argC, N-acetyl-gamma-glutamyl-phosphate reductase, Methanococcus maripaludis

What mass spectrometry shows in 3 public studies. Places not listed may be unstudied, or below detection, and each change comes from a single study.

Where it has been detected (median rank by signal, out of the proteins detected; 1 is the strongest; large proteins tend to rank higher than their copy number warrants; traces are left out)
* cultured cells  #240 of 730 (3 studies, 230 to 240)
* cultured cells (Methanococcus maripaludis with Desulfovibrio vulgaris)  #730 of 3000 (1 study)

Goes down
* HR2 coculture sample 300 vs ancestral coculture, in syntrophic coculture of Methanococcus maripaludis and Desulfovibrio vulgaris: 1.6-fold (n=5)